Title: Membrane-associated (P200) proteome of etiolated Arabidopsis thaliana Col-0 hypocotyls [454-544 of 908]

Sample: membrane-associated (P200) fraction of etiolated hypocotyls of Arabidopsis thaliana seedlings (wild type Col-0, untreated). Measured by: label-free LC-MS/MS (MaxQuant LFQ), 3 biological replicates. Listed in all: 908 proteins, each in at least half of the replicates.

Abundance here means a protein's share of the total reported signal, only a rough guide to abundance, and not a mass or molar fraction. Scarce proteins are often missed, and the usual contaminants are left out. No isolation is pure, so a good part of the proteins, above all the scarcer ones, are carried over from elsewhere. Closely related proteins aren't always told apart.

rank	symbol	protein	abundance (%)	detected_in
454	CSY4	Citrate synthase 4, mitochondrial	0.025	3/3
455	CYP18-4	Peptidyl-prolyl cis-trans isomerase CYP18-4	0.024	3/3
456	RPI3	Probable ribose-5-phosphate isomerase 3, chloroplastic	0.024	3/3
457	RPL23A	Large ribosomal subunit protein uL14x/uL14z/uL14y	0.024	2/3
458	TIF3B1	Eukaryotic translation initiation factor 3 subunit B	0.024	3/3
459	AHA1	ATPase 1, plasma membrane-type	0.024	3/3
460	JAL22	Jacalin-related lectin 22	0.024	3/3
461	TOM2A	Tobamovirus multiplication protein 2A	0.024	3/3
462	atpE	ATP synthase epsilon chain, chloroplastic	0.024	2/3
463	RANBP1B	Ran-binding protein 1 homolog b	0.024	2/3
464	RPS11A/RPS11C/RPS11B	Small ribosomal subunit protein uS17z	0.023	3/3
465	RPS19C	Small ribosomal subunit protein eS19x	0.023	3/3
466	LFNR1	Ferredoxin--NADP reductase, leaf isozyme 1, chloroplastic	0.023	3/3
467	MSSP1	Monosaccharide-sensing protein 1	0.023	3/3
468	PMDH1	Malate dehydrogenase 1, peroxisomal	0.023	3/3
469	SBT4.1	Subtilisin-like protease SBT4.1	0.023	3/3
470	RHM1	Trifunctional UDP-glucose 4,6-dehydratase/UDP-4-keto-6-deoxy-D-glucose 3,5-epimerase/UDP-4-keto-L-rhamnose-reductase RHM1	0.023	3/3
471	MTHFR1	Methylenetetrahydrofolate reductase (NADH) 1	0.023	3/3
472	GDI2	Guanosine nucleotide diphosphate dissociation inhibitor 2	0.023	3/3
473	PORA	Protochlorophyllide reductase A, chloroplastic	0.023	3/3
474	ADK2	Adenylate kinase 3	0.023	3/3
475	GLCNAC1PUT1/GLCNAC1PUT2	UDP-N-acetylglucosamine diphosphorylase 1	0.023	3/3
476	DOX1	Alpha-dioxygenase 1	0.023	3/3
477	PAB4	Polyadenylate-binding protein 4	0.022	3/3
478	HXK1	Hexokinase-1	0.022	3/3
479	OASC	Cysteine synthase, mitochondrial	0.022	3/3
480	RPS2B/RPS2A/RPS2D	Small ribosomal subunit protein uS5y/uS5u/uS5v	0.022	3/3
481	ASP2	Aspartate aminotransferase, cytoplasmic isozyme 1	0.022	3/3
482	SYP22/SYP23	Syntaxin-22	0.022	3/3
483	At5g22880/At3g46030/At1g07790/…	Histone H2B.10	0.022	2/3
484	At2g33410	RRM domain-containing protein	0.022	3/3
485	RPS1	Small ribosomal subunit protein bS1c	0.022	3/3
486	PSL5	Probable glucan 1,3-alpha-glucosidase	0.022	3/3
487	PGDH1	D-3-phosphoglycerate dehydrogenase 1, chloroplastic	0.022	3/3
488	ACX1	Peroxisomal acyl-coenzyme A oxidase 1	0.022	3/3
489	MPT3	Mitochondrial phosphate carrier protein 3, mitochondrial	0.022	3/3
490	CIB22	NADH dehydrogenase [ubiquinone] 1 beta subcomplex subunit 9	0.022	3/3
491	DBP	Remorin	0.022	3/3
492	At3g54400	Peptidase A1 domain-containing protein	0.022	3/3
493	RPS7C	Small ribosomal subunit protein eS7x	0.022	3/3
494	RPS16C/RPS16B/RPS16A	Small ribosomal subunit protein uS9x	0.022	3/3
495	RPL24B/RPL24A	Large ribosomal subunit protein eL24y	0.021	3/3
496	RGGB	RGG repeats nuclear RNA binding protein B	0.021	3/3
497	At3g11930	UspA domain-containing protein	0.021	3/3
498	MTACP2	Acyl carrier protein 2, mitochondrial	0.021	3/3
499	AT5G16660.2		0.021	2/3
500	VDAC1	Mitochondrial outer membrane protein porin 1	0.021	3/3
501	GLN1-2	Glutamine synthetase cytosolic isozyme 1-2	0.021	3/3
502	RPL27AC	Large ribosomal subunit protein uL15x	0.021	2/3
503	GLX1	Lactoylglutathione lyase GLX1	0.021	3/3
504	TIP2-1	Aquaporin TIP2-1	0.021	2/3
505	APG	GDSL esterase/lipase APG	0.021	3/3
506	PHB3/PHB4	Prohibitin-3, mitochondrial	0.021	3/3
507	KOR	Endoglucanase 25	0.021	3/3
508	CHLI1/CHLI2	Magnesium-chelatase subunit ChlI-1, chloroplastic	0.021	3/3
509	LPD1	Dihydrolipoyl dehydrogenase 1, mitochondrial	0.021	3/3
510	GAPCP1/GAPCP2	Glyceraldehyde-3-phosphate dehydrogenase GAPCP1, chloroplastic	0.021	3/3
511	CYP86A2	Cytochrome P450 86A2	0.021	3/3
512	HSP90-5	Heat shock protein 90-5, chloroplastic	0.021	3/3
513	MSD1	Superoxide dismutase [Mn] 1, mitochondrial	0.021	3/3
514	SCP2	Sterol carrier protein 2	0.021	3/3
515	APXS	L-ascorbate peroxidase S, chloroplastic/mitochondrial	0.02	3/3
516	CSP41A	Chloroplast stem-loop binding protein of 41 kDa a, chloroplastic	0.02	2/3
517	YMF19	ATP synthase protein YMF19	0.02	3/3
518	GSTF8	Glutathione S-transferase F8, chloroplastic	0.02	2/3
519	PAE2	Proteasome subunit alpha type-5-B	0.02	3/3
520	NDPK3	Nucleoside diphosphate kinase III, chloroplastic/mitochondrial	0.02	3/3
521	UGD4	UDP-glucose 6-dehydrogenase 4	0.02	3/3
522	NOI4	Protein NOI4	0.02	3/3
523	At3g44330	Nicalin	0.02	3/3
524	AT3G52500.1		0.019	3/3
525	LPD2	Dihydrolipoyl dehydrogenase 2, mitochondrial	0.019	3/3
526	ERD10	Dehydrin ERD10	0.019	3/3
527	At2g20420	Succinate--CoA ligase [ADP-forming] subunit beta, mitochondrial	0.019	3/3
528	PRXIIE	Peroxiredoxin-2E, chloroplastic	0.019	3/3
529	UGP2	UTP--glucose-1-phosphate uridylyltransferase 2	0.019	2/3
530	POP2	Gamma-aminobutyrate transaminase POP2, mitochondrial	0.019	3/3
531	LRR-RLK	Probable leucine-rich repeat receptor-like serine/threonine-protein kinase At3g14840	0.019	3/3
532	GDH2	Glutamate dehydrogenase 2	0.019	3/3
533	RPS23B/RPS23A	Small ribosomal subunit protein uS12y	0.019	2/3
534	At3g62530	Uncharacterized protein At3g62530	0.019	3/3
535	PP2AA1	Serine/threonine-protein phosphatase 2A 65 kDa regulatory subunit A alpha isoform	0.019	3/3
536	At2g21620	(thale cress) hypothetical protein	0.019	3/3
537	FUM1	Fumarate hydratase 1, mitochondrial	0.019	3/3
538	PATL4	Patellin-4	0.019	3/3
539	ATTI7	Defensin-like protein 192	0.019	3/3
540	RPL34B	Large ribosomal subunit protein eL34y	0.019	3/3
541	At5g01300	PEBP (Phosphatidylethanolamine-binding protein) family protein	0.019	3/3
542	PER72	Peroxidase 72	0.019	3/3
543	ACX3	Acyl-coenzyme A oxidase 3, peroxisomal	0.018	3/3
544	GSTU19	Glutathione S-transferase U19	0.018	3/3